== Mus musculus Aldh1a2, Retinal dehydrogenase 2 ==

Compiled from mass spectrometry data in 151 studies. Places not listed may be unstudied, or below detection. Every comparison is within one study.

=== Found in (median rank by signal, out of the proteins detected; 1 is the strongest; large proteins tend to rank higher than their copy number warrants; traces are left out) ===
- kidney glomerulus | rank 180 of 8800 (1 study)
- round spermatids | rank 330 of 6100 (2 studies, 310 to 350)
- colon (Mus musculus with Citrobacter rodentium) | rank 320 of 4700 (1 study)
- testis | rank 470 of 4800 (10 studies, middle half 360 to 600)
- MutuDC cells | rank 700 of 6400 (1 study)
- cortical astrocytes | rank 780 of 6500 (1 study)
- podocytes | rank 880 of 7400 (1 study)
- cerebrospinal fluid | rank 360 of 1100 (7 studies, 190 to 480)
- circle of Willis | rank 700 of 4000 (1 study)
- prostate | rank 660 of 3100 (2 studies, 350 to 980)
- jejunum | rank 1200 of 7600 (2 studies, 300 to 2100)
- somites | rank 1200 of 7500 (1 study)
- abscess interface (Mus musculus with Staphylococcus aureus) | rank 730 of 2200 (1 study)
- sperm | rank 1000 of 4200 (3 studies, 930 to 1100)
- spermatocytes | rank 1300 of 7000 (1 study)
- visceral adipose tissue | rank 1300 of 6300 (2 studies, 88 to 2600)
- neural progenitor cells | rank 1300 of 4600 (2 studies, 1100 to 1500)
- embryo | rank 1500 of 5700 (1 study)
- colon | rank 1800 of 7500 (5 studies, 220 to 3700)
- thymus | rank 1900 of 8000 (1 study)
- head | rank 1700 of 5800 (1 study)
- right atrium | rank 1700 of 5500 (1 study)
- ovary | rank 1900 of 6900 (2 studies, 1100 to 2700)
- pericytes | rank 1600 of 5000 (1 study)
- left atrium | rank 1700 of 5500 (1 study)
- kidney abscess (Mus musculus with Staphylococcus aureus) | rank 1100 of 2100 (1 study)
- bone marrow-derived dendritic cells | rank 1400 of 3200 (1 study)
- kidney | rank 2100 of 7100 (8 studies, middle half 490 to 2900)
- embryo head | rank 2200 of 7400 (1 study)
- blood plasma | rank 1200 of 2400 (1 study)
- small intestine | rank 2000 of 6000 (2 studies, 1600 to 2400)
- kidney cortex | rank 1100 of 1800 (1 study)
- stomach | rank 2400 of 7700 (3 studies, 1800 to 2500)
- anterior presomitic mesoderm | rank 2400 of 7500 (1 study)
- glomerulus | rank 2400 of 7200 (2 studies, 1200 to 3700)
- synovial fluid | rank 1300 of 2000 (1 study)
- cortical GFP-negative cells | rank 2000 of 4700 (1 study)
- spinal cord | rank 2200 of 5400 (2 studies, 2000 to 2400)
- posterior presomitic mesoderm | rank 2600 of 7400 (1 study)
- lung | rank 2400 of 6300 (14 studies, middle half 2000 to 3200)
- cortex | rank 2500 of 6700 (1 study)
- skeletal muscle | rank 2600 of 6500 (3 studies, 1900 to 4600)
- large intestine | rank 2800 of 7300 (1 study)
- subcutaneous adipose tissue | rank 2600 of 6200 (2 studies, 100 to 5000)
- diaphragm | rank 2600 of 6100 (1 study)
- heart | rank 2200 of 4600 (6 studies, 1800 to 2700)
- gonadal adipose tissue | rank 2700 of 6400 (1 study)
- tendon | rank 1600 of 2300 (1 study)
- peritoneal macrophages | rank 2900 of 6800 (1 study)
- spermatogonia | rank 3000 of 7300 (1 study)
- muscle | rank 2200 of 3500 (1 study)
- peritoneal exudate cells | rank 2500 of 4700 (1 study)
- alveolar type 2 cells | rank 2300 of 3700 (1 study)
- NIH-3T3 cells | rank 2800 of 5700 (1 study)
- intestine | rank 3300 of 7600 (3 studies, 1700 to 3800)
- lung tumor | rank 2900 of 5500 (1 study)
- pancreatic epithelial cells | rank 3000 of 5400 (1 study)
- epididymal white adipose tissue | rank 3100 of 5500 (4 studies, 2200 to 4000)
- pancreas | rank 3600 of 7400 (2 studies, 3400 to 3900)
- cardiac outflow tract | rank 3400 of 6200 (1 study)
- brainstem | rank 3000 of 5000 (2 studies, 1600 to 4500)
- cerebral cortex | rank 3700 of 7200 (3 studies, 2700 to 5400)
- soleus muscle | rank 3100 of 4900 (2 studies, 3100 to 3200)
- brain | rank 3900 of 7500 (12 studies, middle half 2800 to 4400)
- astrocytes | rank 3800 of 6800 (2 studies, 3600 to 4000)
- frontal cortex | rank 3500 of 5400 (2 studies, 2400 to 4500)
- hypothalamus | rank 4000 of 6700 (4 studies, 1900 to 4800)
- hippocampus | rank 4000 of 6800 (7 studies, 2600 to 5600)
- gonadal white adipocytes | rank 4300 of 7600 (1 study)
- nucleus accumbens | rank 3700 of 5400 (1 study)
- ileum | rank 4000 of 6100 (1 study)
- thoracic aorta | rank 4800 of 7900 (1 study)
- prefrontal cortex | rank 4200 of 6200 (1 study)
- bone marrow-derived macrophages | rank 5000 of 7800 (1 study)
- cerebellum | rank 4800 of 6900 (3 studies, 2800 to 4800)
- forebrain | rank 5100 of 7600 (1 study)
- spinal cord macrophages | rank 5600 of 8400 (1 study)
- glomeruli | rank 6400 of 9700 (1 study)
- thalamus | rank 6100 of 8800 (1 study)

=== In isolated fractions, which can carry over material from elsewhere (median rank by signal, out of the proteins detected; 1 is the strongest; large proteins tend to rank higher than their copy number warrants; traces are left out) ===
- striatum, synaptosomes | rank 770 of 7800 (1 study)
- primary myoblasts, cytoplasm | rank 750 of 3800 (1 study)

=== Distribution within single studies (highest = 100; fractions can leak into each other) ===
- left atrium 100, right atrium 68, right ventricle 7, left ventricle 5
- small intestine 100, stomach 60, large intestine 56, gonadal adipose tissue 55, down to spleen 15
- cerebellum 100, olfactory bulb 88, hippocampus 57, tectum 55, down to striatum 24

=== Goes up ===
- adenine-induced chronic kidney disease vs control diet, both vehicle-treated [tibial bone marrow of adult male C57BL/6JCrl mice]: 2.4× (n=5)
- germ-free vs conventional microbiota [cecum of adult female C57BL/6J mice]: 2.8× (n=7)
- 120 h vs 0 h [mouse embryonic stem cell-derived gastruloids]: quantified only in 120 h (n=3)
- 96 h vs 0 h [mouse embryonic stem cell-derived gastruloids]: quantified only in 96 h (n=3)
- medium from Atg7 knockout adipocytes vs medium from wild type adipocytes, both on high-fat diet [medium conditioned for 24 h by gonadal white adipose tissue adipocytes from high-fat-diet-fed mice]: 2.4× (n=4)
- unilateral ureteral obstruction vs sham operation [kidney of adult mice]: quantified only in UUO (n=5)
- sepsis-associated acute kidney injury vs sepsis without kidney injury, both 24 h after LPS [kidney of adult male C57BL/6 mice]: 5.9× (n=6)
- ischemia-reperfusion injury vs sham, both on control diet [kidney of male mice]: quantified only in IRI control diet (n=3)
- ischemia-reperfusion injury vs sham, both on methionine-deprived diet [kidney of male mice]: quantified only in IRI Met-deprived (n=3)
- liver-specific Uox knockout vs control [kidney of mice with hepatocyte-specific Uox deletion and control mice]: 3.5× (n=6)
- high-fat diet, L-NAME and chronic hypoxia vs standard chow diet [left ventricle of adult mice]: 2× (n=5)
- hepatocyte Tsc1 knockout with RagA GTP vs wild type [livers of adult female mice after 24 h fasting]: 1.4× (n=4)
- hepatocyte-specific Atg7 knockout vs control [cytoplasmic fraction of livers from 3-month-old C57BL/6 mice]: 19×
- R3327-5'A cell injection (lung metastases) vs PBS injection [tumor interstitial fluid from lungs of adult mice]: 4.4× (n=5)
- cerulein-induced acute pancreatitis vs sham [pancreas of mice]: 2.7× (n=6)
- hormone pellet (8 weeks) vs untreated [prostate tissue of mice]: 7.5× (n=7)
- Pkp2 conditional knockout vs control [right ventricle of mice]: 2.6× (n=5)
- chronic hypoxia vs standard chow diet (normoxia) [right ventricle of adult mice]: 1.6× (n=4)
- zygotene vs leptotene spermatocytes [sorted male germ cells from mouse testis]: 1.7× (n=3)

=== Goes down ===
- Mmp2 knockout vs wild type [conditioned medium of primary astrocytes cultured from newborn mice]: 1.5× (n=7)
- 4 weeks vs 1 week of age [brain of C57BL/6J mice]: 1.6× (n=9)
- wild-type Citrobacter rodentium infection vs uninfected [intestinal epithelial cells isolated from the colon of mice]: 1.7× (n=2)
- 4 weeks vs 1 week of age [kidney of C57BL/6J mice]: 11× (n=10)
- Slc6a6 (TauT) knockout vs wild type [Lin-negative leukemia stem cells sorted from spleens of leukemic mice]: 10× (n=5)
- Neisseria OMVs (50 µg/mL, 24 h) vs PBS [mouse macrophages in culture]: 4.4× (n=3)
- human aromatase overexpression (AROM+) vs wild type [testis of 11-month-old male mice]: 2× (n=3)
- high-fat diet vs control diet [visceral white adipose tissue of adult male C57BL/6 mice]: 1.9× (n=6)
- high-fat diet in low responders vs control diet [visceral white adipose tissue of adult male C57BL/6 mice]: 1.7× (n=6)

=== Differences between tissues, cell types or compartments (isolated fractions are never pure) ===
- cerebellum vs frontal cortex [Mus musculus]: 3.1× higher (n=8)
- GFP-positive interneurons vs GFP-negative cells, both sham [Mus musculus]: 1.9× higher (n=6)
- GFP-positive vs reporter-negative cells [FACS-sorted cells from mouse embryonic stem cell-derived gastruloids]: 14× higher (n=3)
- kidney vs liver, ZT10 [Mus musculus nuclear extract]: 24× lower (n=3)
- left atrium vs left ventricle [heart tissue of mice]: 17× higher (n=3)
- lung vs liver, ZT10 [Mus musculus nuclear extract]: 8.9× lower (n=3)
- right atrium vs right ventricle [heart tissue of mice]: 9.6× higher (n=3)
- somites vs anterior PSM [Mus musculus]: 2.8× higher (n=3)
- somites vs anterior PSM at timepoint 2 [Mus musculus]: 1.8× higher (n=4)